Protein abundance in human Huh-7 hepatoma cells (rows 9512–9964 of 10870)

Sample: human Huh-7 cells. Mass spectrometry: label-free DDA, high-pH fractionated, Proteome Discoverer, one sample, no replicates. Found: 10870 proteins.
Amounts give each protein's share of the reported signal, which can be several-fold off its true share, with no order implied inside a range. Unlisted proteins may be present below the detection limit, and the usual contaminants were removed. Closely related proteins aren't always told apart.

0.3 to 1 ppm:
- ABCA3
- ABCD2
- ABHD14A
- ABHD17C
- ABTB1
- ACBD7
- ACVR2B
- ADAMTSL1
- ADGRL3
- ADGRV1
- ADPRM
- AFAP1L1
- AIFM3
- AIG1
- ALS2CL
- AMH
- AMPH
- ANKRD13B
- ANKRD49
- ANKS6
- ANO8
- AP3B2
- ARHGAP28
- ARL6IP6
- ARSJ
- ASB8
- ATG4A
- ATP1A2
- ATP6V0A4
- AURKAIP1
- B4GALNT1
- B9D1
- BAHCC1
- BBS4
- BCAS1
- BCL2L11
- BFAR
- BICDL1
- BST2
- BTBD3
- BTBD7
- BTN3A1
- BTRC
- C15orf61
- C16orf87
- C1RL
- C2orf42
- C2orf68
- C8orf76
- C9orf152
- CAMK2N1
- CAMTA2
- CARD6
- CASD1
- CASTOR1
- CBARP
- CBFA2T2
- CCDC136
- CCDC80
- CD70
- CDA
- CDC42EP3
- CDKL1
- CDKN2C
- CDYL2
- CENPW
- CEP70
- CFAP418
- CFI
- CHST7
- CIDEB
- CITED4
- CLRN3
- CMTM4
- COL7A1
- CPEB1
- CPLANE1
- CRAMP1
- CRB3
- CSF2RA
- CSGALNACT1
- CT83
- CTDSPL
- CTSK
- CTSO
- CYP2U1
- CYP39A1
- CYP4F11
- CYREN
- DCLRE1B
- DEFA6
- DENND2D
- DGKE
- DHRS2
- DHX58
- DLGAP1
- DMTF1
- DNAJC12
- DPF1
- DTWD1
- DUSP22
- DUSP6
- DUSP7
- DYNC2LI1
- DZIP1
- E2F3
- EBF1
- EBF2
- EEIG2
- EIF4E3
- EIF4EBP2
- EMB
- ENOX2
- EP400P1
- EPHB1
- EPHX4
- EPM2A
- ERC2
- EVA1A
- EVI2B
- FAM133B
- FAM171A2
- FAM174A
- FAM53B
- FAP
- FBN2
- FBXL2
- FBXO10
- FBXO34
- FGFBP1
- FMN2
- FMOD
- FOXN2
- FOXN3
- FOXQ1
- FSD1L
- FTCD
- FZD2
- GANC
- GATA3
- GBP3
- GDPD3
- GFI1
- GGT5
- GLB1L
- GNA15
- GNAZ
- GPR37
- GPRASP2
- GPRIN3
- GRAMD2A
- GRIP1
- GRK3
- GSDMA
- GXYLT2
- H1-6
- H2AC25
- HACD1
- HDAC11
- HECTD2
- HNF4G
- HOXA13
- HOXA9
- HOXC10
- HOXC4
- HS3ST3A1
- HSP90AA2P
- HTRA3
- HYKK
- ICOSLG
- IFFO2
- IGSF9
- ING5
- INSYN2B
- IRF8
- ITGB1BP1
- ITGB3BP
- ITIH5
- IYD
- JAM3
- KBTBD8
- KCNQ5
- KDM7A
- KIF24
- KIT
- KIZ
- KLK6
- LARGE1
- LARGE2
- LCA5
- LDHD
- LEF1
- LIME1
- LMO4
- LPAR1
- LRCH2
- LRP3
- LSM11
- MAF1
- MAGEA10
- MAGED4
- MAML2
- MCOLN2
- MCPH1
- MDK
- MEF2C
- MEIOC
- METTL18
- MFSD9
- MGARP
- MLH3
- MMP24OS
- MOSPD3
- MOXD1
- MPZL3
- MRC2
- MREG
- MSANTD4
- MT-CO1
- MXI1
- MYBL1
- MYLK3
- MYO15B
- NAALADL2
- NANOS1
- NAP1L5
- NAT8L
- NDST2
- NDUFAF8
- NEFH
- NEGR1
- NEK2
- NEK8
- NEMP2
- NEU3
- NFASC
- NPDC1
- NRN1
- NRROS
- NUDT22
- NUDT6
- NXPE3
- OAZ1
- OCA2
- ODAD4
- ODF2L
- OGDHL
- OGFRL1
- OLFM4
- OTX1
- PACRGL
- PAOX
- PCDH1
- PCDHB13
- PCOLCE2
- PCSK2
- PDE4A
- PDE4B
- PECAM1
- PGBD1
- PGBD5
- PGGHG
- PGLYRP2
- PHTF1
- PITX1
- PLAU
- PLEKHN1
- PLEKHS1
- POLD4
- POLR3GL
- POMT2
- POPDC1
- PRADC1
- PRDM6
- PRKCB
- PRKX
- PRR5L
- PRRG4
- PRSS12
- PSD4
- PTGES
- RAB11FIP3
- RALYL
- RANBP17
- RASSF2
- RCE1
- REEP1
- RGL3
- RGS19
- RMND5B
- RNASE4
- RNF115
- RNF135
- RPGRIP1L
- RPP21
- RPS4Y1
- RTN4R
- SAMD10
- SBNO2
- SCUBE3
- SEC61A2
- SEMA3A
- SEMA3B
- SETBP1
- SFR1
- SGSM2
- SH2D5
- SH3BP2
- SIX1
- SLC2A4
- SLC35C1
- SLC37A1
- SLC39A4
- SLC43A3
- SLFN13
- SNCG
- SNRNP25
- SNX10
- SOBP
- SP140L
- SPHK1
- SPIN2B
- SPIN3
- SPIRE2
- SPRED2
- SRPX
- ST6GALNAC2
- ST6GALNAC4
- STARD4
- STC2
- STK16
- SVBP
- SYT12
- SYT6
- TBX1
- TCF4
- TCIM
- TET3
- THNSL2
- THSD4
- TLX1
- TM2D3
- TMEM132E
- TMEM134
- TMEM147
- TMEM186
- TMEM94
- TNFSF9
- TOX3
- TP53INP2
- TPRA1
- TRIM22
- TRIM46
- TRIM63
- TRIM67
- TRIML2
- TSC22D3
- TTLL7
- TUBB8
- TUBB8B
- TUBD1
- TUSC1
- UBALD2
- UNC5C
- UPK1B
- USP12
- VGF
- VMAC
- VMP1
- WBP1L
- WDR72
- WHRN
- WNT16
- XRCC2
- ZBED6
- ZBTB34
- ZBTB4
- ZBTB44
- ZBTB8A
- ZC4H2
- ZCCHC14
- ZDHHC8
- ZFP14
- ZFPM2
- ZMAT5
- ZNF12
- ZNF213
- ZNF227
- ZNF235
- ZNF239
- ZNF267
- ZNF274
- ZNF286A
- ZNF300
- ZNF304
- ZNF320
- ZNF324B
- ZNF331
- ZNF337
- ZNF414
- ZNF426
- ZNF432
- ZNF532
- ZNF557
- ZNF561
- ZNF562
- ZNF624
- ZNF628
- ZNF667
- ZNF70
- ZNF721
- ZNF749
- ZNF76
- ZNF766
- ZNF773
- ZNF799
- ZNF888
- ZNF90
- ZNG1B
- ZSCAN12
- ZSCAN29
- ZSWIM3
- ZSWIM6
- ZUP1

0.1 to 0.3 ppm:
- ABCA7
- ADAM28
- ADAMTS12
- BCAS4
- CCDC149
- CCNE2
- EFNA5
- EMILIN2
- FABP6
- HYLS1
- JPH2
- LRATD1
- LY6D
- MAPK8IP3
- MIIP
- NUDT7
- PLA2G6
- PPP1R3B
- PSEN2
- PTK6
- RASL12
- SLC41A2
- TGDS
- TMEM19
- TMEM38B
- TPK1
- ZBTB25
- ZNF133
- ZNF707